# Protein content of laser-microdissected glomeruli from human time-zero kidney transplant biopsies (rows 1–370 of 1853)

Glomeruli were cut by laser microdissection from formalin-fixed, paraffin-embedded biopsies of living-donor kidneys taken before implantation. These biopsies serve as a non-proteinuric reference for glomerular disease. Only glomeruli that were not globally sclerosed were collected. Proteins were extracted by heating, digested with trypsin and identified by tandem mass spectrometry.

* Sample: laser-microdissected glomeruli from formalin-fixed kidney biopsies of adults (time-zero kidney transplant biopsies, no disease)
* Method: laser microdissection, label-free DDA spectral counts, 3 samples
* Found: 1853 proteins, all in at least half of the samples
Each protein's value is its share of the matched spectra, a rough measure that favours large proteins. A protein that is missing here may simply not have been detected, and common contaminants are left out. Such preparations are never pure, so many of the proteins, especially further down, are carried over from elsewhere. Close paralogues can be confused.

Gene name	Protein id	Protein	Abundance (ppm)
MYH9	P35579	Myosin-9	20000
HSPG2	P98160	Basement membrane-specific heparan sulfate proteoglycan core protein	15000
PLEC	Q15149	Plectin	13000
TLN1	Q9Y490	Talin-1	13000
LAMA5	O15230	Laminin subunit alpha-5	13000
ACTN4	O43707	Alpha-actinin-4	12000
VIM	P08670	Vimentin	12000
ACTG1	P63261	Actin, cytoplasmic 2	12000
AHNAK	Q09666	Neuroblast differentiation-associated protein AHNAK	11000
FLNA	P21333	Filamin-A	9800
LAMB2	P55268	Laminin subunit beta-2	9300
SPTAN1	Q13813	Spectrin alpha chain, non-erythrocytic 1	9100
COL6A3	P12111	Collagen alpha-3(VI) chain	8900
ALB	P02768	Albumin	8400
SPTBN1	Q01082	Spectrin beta chain, non-erythrocytic 1	7500
LAMC1	P11047	Laminin subunit gamma-1	6900
AGRN	O00468	Agrin	6800
VCL	P18206	Vinculin	6400
NES	P48681	Nestin	6400
FN1	P02751	Fibronectin	6100
FBN1	P35555	Fibrillin-1	5400
NID1	P14543	Nidogen-1	5300
HBB	P68871	Hemoglobin subunit beta	5200
C3	P01024	Complement C3	4700
TUBB	P07437	Tubulin beta chain	4700
DYNC1H1	Q14204	Cytoplasmic dynein 1 heavy chain 1	4700
LMNA	P02545	Prelamin-A/C	4500
CLTC	Q00610	Clathrin heavy chain 1	4200
MSN	P26038	Moesin	4000
TJP1	Q07157	Tight junction protein 1	3900
HBA1	P69905	Hemoglobin subunit alpha	3800
IQGAP2	Q13576	Ras GTPase-activating-like protein IQGAP2	3800
MYH10	P35580	Myosin-10	3700
EHD3	Q9NZN3	EH domain-containing protein 3	3600
DSP	P15924	Desmoplakin	3500
GSN	P06396	Gelsolin	3400
ANXA2	P07355	Annexin A2	3300
TUBA1B	P68363	Tubulin alpha-1B chain	3300
VCP	P55072	Transitional endoplasmic reticulum ATPase	3100
COL6A1	P12109	Collagen alpha-1(VI) chain	2800
GAPDH	P04406	Glyceraldehyde-3-phosphate dehydrogenase	2800
MYO1C	O00159	Unconventional myosin-Ic	2800
MME	P08473	Neprilysin	2800
PDLIM2	Q96JY6	PDZ and LIM domain protein 2	2700
HSPA1A	P0DMV8	Heat shock 70 kDa protein 1A	2700
SYNPO	Q8N3V7	Synaptopodin	2600
PGK1	P00558	Phosphoglycerate kinase 1	2600
ANXA6	P08133	Annexin A6	2600
TNS2	Q63HR2	Tensin-2	2500
FLNB	O75369	Filamin-B	2500
C4B	P0C0L5	Complement C4-B	2500
FGA	P02671	Fibrinogen alpha chain	2500
PKM	P14618	Pyruvate kinase PKM	2500
TPM4	P67936	Tropomyosin alpha-4 chain	2500
UBA1	P22314	Ubiquitin-like modifier-activating enzyme 1	2500
HSP90AA1	P07900	Heat shock protein HSP 90-alpha	2500
TNS1	Q9HBL0	Tensin-1	2500
CALD1	Q05682	Caldesmon	2400
TF	P02787	Serotransferrin	2300
COL4A2	P08572	Collagen alpha-2(IV) chain	2200
HSP90B1	P14625	Endoplasmin	2200
FGB	P02675	Fibrinogen beta chain	2200
H4C1	P62805	Histone H4	2200
PPIA	P62937	Peptidyl-prolyl cis-trans isomerase A	2100
PDLIM5	Q96HC4	PDZ and LIM domain protein 5	2100
COL4A4	P53420	Collagen alpha-4(IV) chain	2100
ATP5F1B	P06576	ATP synthase F(1) complex subunit beta, mitochondrial	2100
DPYSL2	Q16555	Dihydropyrimidinase-related protein 2	2100
HSPA8	P11142	Heat shock cognate 71 kDa protein	2100
EZR	P15311	Ezrin	2000
EEF2	P13639	Elongation factor 2	2000
BCAM	P50895	Basal cell adhesion molecule	2000
UTRN	P46939	Utrophin	2000
PDIA3	P30101	Protein disulfide-isomerase A3	2000
IQGAP1	P46940	Ras GTPase-activating-like protein IQGAP1	2000
ENO1	P06733	Alpha-enolase	1900
COL6A2	P12110	Collagen alpha-2(VI) chain	1900
ATP1A1	P05023	Sodium/potassium-transporting ATPase subunit alpha-1	1900
MAGI2	Q86UL8	Membrane-associated guanylate kinase, WW and PDZ domain-containing protein 2	1900
ITGA3	P26006	Integrin alpha-3	1900
ILK	Q13418	Scaffold protein ILK	1900
LMNB2	Q03252	Lamin-B2	1900
HNRNPA2B1	P22626	Heterogeneous nuclear ribonucleoproteins A2/B1	1900
HSPA5	P11021	Endoplasmic reticulum chaperone BiP	1900
P0DOX5	P0DOX5	Immunoglobulin gamma-1 heavy chain	1900
ACTA2	P62736	Actin, aortic smooth muscle	1900
A2M	P01023	Alpha-2-macroglobulin	1800
TINAGL1	Q9GZM7	Tubulointerstitial nephritis antigen-like	1800
CALM1	P0DP23	Calmodulin-1	1800
H2BC11	P06899	Histone H2B type 1-J	1800
ACTN1	P12814	Alpha-actinin-1	1800
FERMT2	Q96AC1	Fermitin family homolog 2	1800
ATP5F1A	P25705	ATP synthase F(1) complex subunit alpha, mitochondrial	1800
ITGB1	P05556	Integrin beta-1	1700
RPS27A	P62979	Ubiquitin-ribosomal protein eS31 fusion protein	1700
YWHAE	P62258	14-3-3 protein epsilon	1700
HNRNPK	P61978	Heterogeneous nuclear ribonucleoprotein K	1700
HNRNPM	P52272	Heterogeneous nuclear ribonucleoprotein M	1700
INF2	Q27J81	Inverted formin-2	1700
ALDOA	P04075	Fructose-bisphosphate aldolase A	1700
ANXA1	P04083	Annexin A1	1600
NHERF2	Q15599	Na(+)/H(+) exchange regulatory cofactor NHE-RF2	1600
ACTR3	P61158	Actin-related protein 3	1600
MYO1B	O43795	Unconventional myosin-Ib	1600
TAGLN2	P37802	Transgelin-2	1600
EEF1A1	P68104	Elongation factor 1-alpha 1	1600
TGM2	P21980	Protein-glutamine gamma-glutamyltransferase 2	1600
MAP4	P27816	Microtubule-associated protein 4	1600
CAPN2	P17655	Calpain-2 catalytic subunit	1600
GANAB	Q14697	Neutral alpha-glucosidase AB	1600
NPNT	Q6UXI9	Nephronectin	1600
ANXA5	P08758	Annexin A5	1600
ENPEP	Q07075	Glutamyl aminopeptidase	1600
PLS3	P13797	Plastin-3	1600
LPP	Q93052	Lipoma-preferred partner	1600
ZNF185	O15231	Zinc finger protein 185	1500
NPHS1	O60500	Nephrin	1500
TPI1	P60174	Triosephosphate isomerase	1500
VWF	P04275	von Willebrand factor	1500
COL18A1	P39060	Collagen alpha-1(XVIII) chain	1500
COL4A1	P02462	Collagen alpha-1(IV) chain	1500
CAP1	Q01518	Adenylyl cyclase-associated protein 1	1500
HSPB1	P04792	Heat shock protein beta-1	1500
JUP	P14923	Junction plakoglobin	1500
CTTN	Q14247	Src substrate cortactin	1400
PDCD6IP	Q8WUM4	Programmed cell death 6-interacting protein	1400
APOA1	P02647	Apolipoprotein A-I	1400
LMO7	Q8WWI1	LIM domain only protein 7	1400
YWHAZ	P63104	14-3-3 protein zeta/delta	1400
VTN	P04004	Vitronectin	1400
LTF	P02788	Lactotransferrin	1400
PRDX6	P30041	Peroxiredoxin-6	1400
COL4A3	Q01955	Collagen alpha-3(IV) chain	1400
MVP	Q14764	Major vault protein	1400
PALLD	Q8WX93	Palladin	1300
MYO1D	O94832	Unconventional myosin-Id	1300
TKT	P29401	Transketolase	1300
HSP90AB1	P08238	Heat shock protein HSP 90-beta	1300
CNDP2	Q96KP4	Cytosolic non-specific dipeptidase	1300
DYSF	O75923	Dysferlin	1300
HNRNPA3	P51991	Heterogeneous nuclear ribonucleoprotein A3	1300
FBLN1	P23142	Fibulin-1	1300
TNS3	Q68CZ2	Tensin-3	1300
P0DOX7	P0DOX7	Immunoglobulin kappa light chain	1200
WDR1	O75083	WD repeat-containing protein 1	1200
HNRNPU	Q00839	Heterogeneous nuclear ribonucleoprotein U	1200
SEPTIN7	Q16181	Septin-7	1200
CTSD	P07339	Cathepsin D	1200
FGG	P02679	Fibrinogen gamma chain	1200
DDX17	Q92841	Probable ATP-dependent RNA helicase DDX17	1200
CR1	P17927	Complement receptor type 1	1200
TNKS1BP1	Q9C0C2	182 kDa tankyrase-1-binding protein	1200
PGAM1	P18669	Phosphoglycerate mutase 1	1200
NUMA1	Q14980	Nuclear mitotic apparatus protein 1	1200
HSPD1	P10809	60 kDa heat shock protein, mitochondrial	1200
ITGAV	P06756	Integrin alpha-V	1200
LGALS1	P09382	Galectin-1	1200
P4HB	P07237	Protein disulfide-isomerase	1200
FSCN1	Q16658	Fascin	1200
ALDOB	P05062	Fructose-bisphosphate aldolase B	1200
ZYX	Q15942	Zyxin	1100
FHL2	Q14192	Four and a half LIM domains protein 2	1100
MYLK	Q15746	Myosin light chain kinase, smooth muscle	1100
CLIC5	Q9NZA1	Chloride intracellular channel protein 5	1100
XRCC6	P12956	X-ray repair cross-complementing protein 6	1100
CRB2	Q5IJ48	Protein crumbs homolog 2	1100
SEPTIN2	Q15019	Septin-2	1100
NCL	P19338	Nucleolin	1100
PEBP1	P30086	Phosphatidylethanolamine-binding protein 1	1100
KIRREL1	Q96J84	Kin of IRRE-like protein 1	1100
SELENBP1	Q13228	Methanethiol oxidase	1100
CFH	P08603	Complement factor H	1100
NEBL	O76041	Nebulette	1100
CALR	P27797	Calreticulin	1100
ESYT1	Q9BSJ8	Extended synaptotagmin-1	1100
MYL6	P60660	Myosin light polypeptide 6	1100
HP	P00738	Haptoglobin	1100
H1-2	P16403	Histone H1.2	1100
TNC	P24821	Tenascin	1100
PARD3B	Q8TEW8	Partitioning defective 3 homolog B	1100
GDI2	P50395	Rab GDP dissociation inhibitor beta	1100
TPPP3	Q9BW30	Tubulin polymerization-promoting protein family member 3	1100
CSRP1	P21291	Cysteine and glycine-rich protein 1	1100
APOA4	P06727	Apolipoprotein A-IV	1100
MYL12A	P19105	Myosin regulatory light chain 12A	1100
CAND1	Q86VP6	Cullin-associated NEDD8-dissociated protein 1	1100
EMILIN1	Q9Y6C2	EMILIN-1	1100
IGHM	P01871	Immunoglobulin heavy constant mu	1000
CFL1	P23528	Cofilin-1	1000
HADHA	P40939	Trifunctional enzyme subunit alpha, mitochondrial	1000
PARK7	Q99497	Parkinson disease protein 7	1000
LASP1	Q14847	LIM and SH3 domain protein 1	1000
CKAP4	Q07065	Cytoskeleton-associated protein 4	1000
HNRNPA1	P09651	Heterogeneous nuclear ribonucleoprotein A1	1000
PRDX2	P32119	Peroxiredoxin-2	1000
CLU	P10909	Clusterin	1000
RSU1	Q15404	Ras suppressor protein 1	1000
GLUD1	P00367	Glutamate dehydrogenase 1, mitochondrial	1000
GSTP1	P09211	Glutathione S-transferase P	1000
NPHS2	Q9NP85	Podocin	990
MAP1B	P46821	Microtubule-associated protein 1B	990
LDHA	P00338	L-lactate dehydrogenase A chain	990
APOE	P02649	Apolipoprotein E	980
NHERF1	O14745	Na(+)/H(+) exchange regulatory cofactor NHE-RF1	980
RRAS	P10301	Ras-related protein R-Ras	980
PLCG2	P16885	1-phosphatidylinositol 4,5-bisphosphate phosphodiesterase gamma-2	970
RRBP1	Q9P2E9	Ribosome-binding protein 1	960
CAPZB	P47756	F-actin-capping protein subunit beta	950
HLA-A	P04439	HLA class I histocompatibility antigen, A alpha chain	950
PRDX1	Q06830	Peroxiredoxin-1	950
DHX9	Q08211	ATP-dependent RNA helicase A	950
SFPQ	P23246	Splicing factor, proline- and glutamine-rich	940
YWHAB	P31946	14-3-3 protein beta/alpha	930
CYFIP1	Q7L576	Cytoplasmic FMR1-interacting protein 1	930
SEPTIN9	Q9UHD8	Septin-9	930
RPL4	P36578	Large ribosomal subunit protein uL4	930
DCTN1	Q14203	Dynactin subunit 1	930
H2AX	P16104	Histone H2AX	920
DPYSL3	Q14195	Dihydropyrimidinase-related protein 3	910
CKB	P12277	Creatine kinase B-type	910
CNN3	Q15417	Calponin-3	910
GNB1	P62873	Guanine nucleotide-binding protein G(I)/G(S)/G(T) subunit beta-1	910
CANX	P27824	Calnexin	910
CAT	P04040	Catalase	910
TAGLN	Q01995	Transgelin	910
NID2	Q14112	Nidogen-2	910
DBNL	Q9UJU6	Drebrin-like protein	900
RAP1B	P61224	Ras-related protein Rap-1b	900
H3C1	P68431	Histone H3.1	900
SORBS2	O94875	Sorbin and SH3 domain-containing protein 2	890
MPRIP	Q6WCQ1	Myosin phosphatase Rho-interacting protein	890
PARVA	Q9NVD7	Alpha-parvin	880
CRYAB	P02511	Alpha-crystallin B chain	880
NFASC	O94856	Neurofascin	880
PPP2R1A	P30153	Serine/threonine-protein phosphatase 2A 65 kDa regulatory subunit A alpha isoform	870
PDLIM1	O00151	PDZ and LIM domain protein 1	870
MYO1E	Q12965	Unconventional myosin-Ie	870
ITGA8	P53708	Integrin alpha-8	860
TGFB1I1	O43294	Transforming growth factor beta-1-induced transcript 1 protein	860
CYB5R3	P00387	NADH-cytochrome b5 reductase 3	860
PDLIM7	Q9NR12	PDZ and LIM domain protein 7	850
HK1	P19367	Hexokinase-1	850
ITGA1	P56199	Integrin alpha-1	850
MACF1	Q9UPN3	Microtubule-actin cross-linking factor 1, isoforms 1/2/3/4/5	850
RDX	P35241	Radixin	850
HNRNPL	P14866	Heterogeneous nuclear ribonucleoprotein L	850
PFN1	P07737	Profilin-1	840
PGM2	Q96G03	Phosphopentomutase	840
KTN1	Q86UP2	Kinectin	840
SORBS3	O60504	Vinexin	830
ACO2	Q99798	Aconitate hydratase, mitochondrial	830
IGHA1	P01876	Immunoglobulin heavy constant alpha 1	830
SEPTIN11	Q9NVA2	Septin-11	830
DDX3X	O00571	ATP-dependent RNA helicase DDX3X	830
HSPA12A	O43301	Heat shock 70 kDa protein 12A	820
DDN	O94850	Dendrin	810
ASS1	P00966	Argininosuccinate synthase	810
PRKDC	P78527	DNA-dependent protein kinase catalytic subunit	810
ANXA4	P09525	Annexin A4	800
ALDH1A1	P00352	Aldehyde dehydrogenase 1A1	800
CAPZA2	P47755	F-actin-capping protein subunit alpha-2	800
LGALS3BP	Q08380	Galectin-3-binding protein	790
CTNND1	O60716	Catenin delta-1	790
ACTR2	P61160	Actin-related protein 2	790
TPM1	P09493	Tropomyosin alpha-1 chain	780
RNH1	P13489	Ribonuclease inhibitor	780
HNRNPC	P07910	Heterogeneous nuclear ribonucleoproteins C1/C2	770
HNRNPD	Q14103	Heterogeneous nuclear ribonucleoprotein D0	770
COL4A5	P29400	Collagen alpha-5(IV) chain	770
PCBP1	Q15365	Poly(rC)-binding protein 1	770
HMGB1	P09429	High mobility group protein B1	770
LIMS1	P48059	LIM and senescent cell antigen-like-containing domain protein 1	770
CBR1	P16152	Carbonyl reductase [NADPH] 1	760
MDH2	P40926	Malate dehydrogenase, mitochondrial	760
AKR1A1	P14550	Aldo-keto reductase family 1 member A1	760
KIF5B	P33176	Kinesin-1 heavy chain	760
ITIH5	Q86UX2	Inter-alpha-trypsin inhibitor heavy chain H5	760
CTNNA1	P35221	Catenin alpha-1	760
FBLIM1	Q8WUP2	Filamin-binding LIM protein 1	760
MYOF	Q9NZM1	Myoferlin	750
CLIC1	O00299	Chloride intracellular channel protein 1	750
PABPC1	P11940	Polyadenylate-binding protein 1	750
ALDH7A1	P49419	Alpha-aminoadipic semialdehyde dehydrogenase	750
TUBB2A	Q13885	Tubulin beta-2A chain	740
HSPA9	P38646	Stress-70 protein, mitochondrial	740
AMBP	P02760	Protein AMBP	740
IGHG3	P01860	Immunoglobulin heavy constant gamma 3	730
ACY1	Q03154	Aminoacylase-1	730
RHOA	P61586	Transforming protein RhoA	730
TALDO1	P37837	Transaldolase	730
RBMX	P38159	RNA-binding motif protein, X chromosome	730
PPP1CB	P62140	Serine/threonine-protein phosphatase PP1-beta catalytic subunit	730
RPN1	P04843	Dolichyl-diphosphooligosaccharide--protein glycosyltransferase subunit 1	730
CAPN1	P07384	Calpain-1 catalytic subunit	720
EEF1G	P26641	Elongation factor 1-gamma	720
GNAI2	P04899	Guanine nucleotide-binding protein G(i) subunit alpha-2	720
DNM2	P50570	Dynamin-2	720
AP2A1	O95782	AP-2 complex subunit alpha-1	720
CCT2	P78371	T-complex protein 1 subunit beta	720
RPS3	P23396	Small ribosomal subunit protein uS3	720
TOM1L2	Q6ZVM7	TOM1-like protein 2	710
SND1	Q7KZF4	Staphylococcal nuclease domain-containing protein 1	710
PPP1R12A	O14974	Protein phosphatase 1 regulatory subunit 12A	710
CAPNS1	P04632	Calpain small subunit 1	710
C9	P02748	Complement component C9	710
S100A6	P06703	Protein S100-A6	710
ARF1	P84077	ADP-ribosylation factor 1	710
ALDH9A1	P49189	4-trimethylaminobutyraldehyde dehydrogenase	700
PHB1	P35232	Prohibitin 1	700
VWA1	Q6PCB0	von Willebrand factor A domain-containing protein 1	700
HPX	P02790	Hemopexin	700
SERPINA1	P01009	Alpha-1-antitrypsin	700
RAB1A	P62820	Ras-related protein Rab-1A	700
DSTN	P60981	Destrin	690
HYOU1	Q9Y4L1	Hypoxia up-regulated protein 1	690
EPB41L2	O43491	Band 4.1-like protein 2	690
ILF3	Q12906	Interleukin enhancer-binding factor 3	690
CRIP2	P52943	Cysteine-rich protein 2	690
MAPK1	P28482	Mitogen-activated protein kinase 1	690
CA1	P00915	Carbonic anhydrase 1	690
C4BPA	P04003	C4b-binding protein alpha chain	680
TUFM	P49411	Elongation factor Tu, mitochondrial	680
ANXA7	P20073	Annexin A7	680
PODXL	O00592	Podocalyxin	680
GPI	P06744	Glucose-6-phosphate isomerase	680
GRHPR	Q9UBQ7	Glyoxylate reductase/hydroxypyruvate reductase	680
SRSF1	Q07955	Serine/arginine-rich splicing factor 1	680
ARPC2	O15144	Actin-related protein 2/3 complex subunit 2	670
TUBB4B	P68371	Tubulin beta-4B chain	670
PPIB	P23284	Peptidyl-prolyl cis-trans isomerase B	670
CDC42	P60953	Cell division control protein 42 homolog	660
ARHGDIA	P52565	Rho GDP-dissociation inhibitor 1	660
PAPLN	O95428	Papilin	660
HP1BP3	Q5SSJ5	Heterochromatin protein 1-binding protein 3	660
TGFBI	Q15582	Transforming growth factor-beta-induced protein ig-h3	660
LAMA2	P24043	Laminin subunit alpha-2	660
ADD1	P35611	Alpha-adducin	660
RPL7	P18124	Large ribosomal subunit protein uL30	660
IDH1	O75874	Isocitrate dehydrogenase [NADP] cytoplasmic	650
PECAM1	P16284	Platelet endothelial cell adhesion molecule	650
LYZ	P61626	Lysozyme C	650
WARS1	P23381	Tryptophan--tRNA ligase, cytoplasmic	650
VPS35	Q96QK1	Vacuolar protein sorting-associated protein 35	650
PGD	P52209	6-phosphogluconate dehydrogenase, decarboxylating	640
CCT3	P49368	T-complex protein 1 subunit gamma	640
LAP3	P28838	Cytosol aminopeptidase	640
PTBP1	P26599	Polypyrimidine tract-binding protein 1	640
EEF1D	P29692	Elongation factor 1-delta	640
PHB2	Q99623	Prohibitin-2	630
SYNCRIP	O60506	Heterogeneous nuclear ribonucleoprotein Q	630
MECP2	P51608	Methyl-CpG-binding protein 2	630
DDAH2	O95865	Putative hydrolase DDAH2	630
ALDH2	P05091	Aldehyde dehydrogenase, mitochondrial	630
DDX39B	Q13838	Spliceosome RNA helicase DDX39B	620
PFKL	P17858	ATP-dependent 6-phosphofructokinase, liver type	620
GOT2	P00505	Aspartate aminotransferase, mitochondrial	620
SERPINB6	P35237	Serpin B6	620
TMOD3	Q9NYL9	Tropomodulin-3	620
ARHGEF12	Q9NZN5	Rho guanine nucleotide exchange factor 12	610
CD2AP	Q9Y5K6	CD2-associated protein	610
XRCC5	P13010	X-ray repair cross-complementing protein 5	610
RPS3A	P61247	Small ribosomal subunit protein eS1	610
ATP2A2	P16615	Sarcoplasmic/endoplasmic reticulum calcium ATPase 2	610
TMSB4X	P62328	Thymosin beta-4	610
CA2	P00918	Carbonic anhydrase 2	610
CCT6A	P40227	T-complex protein 1 subunit zeta	610
RPS4X	P62701	Small ribosomal subunit protein eS4, X isoform	610
RPS8	P62241	Small ribosomal subunit protein eS8	600
CORO1B	Q9BR76	Coronin-1B	600
RAB7A	P51149	Ras-related protein Rab-7a	600

Among the most abundant proteins are basement membrane components (perlecan/HSPG2, laminin alpha-5, beta-2 and gamma-1, agrin, nidogen-1) and cytoskeletal proteins such as myosin-9, plectin, talin-1 and alpha-actinin-4. Podocyte-expressed proteins such as nestin, neprilysin and synaptopodin are also present, at lower shares. Albumin, hemoglobin and complement C3 come from blood and plasma held in the glomerular capillaries. Values are each protein's percentage share of the total signal, not absolute amounts, and come from glomeruli of three individuals.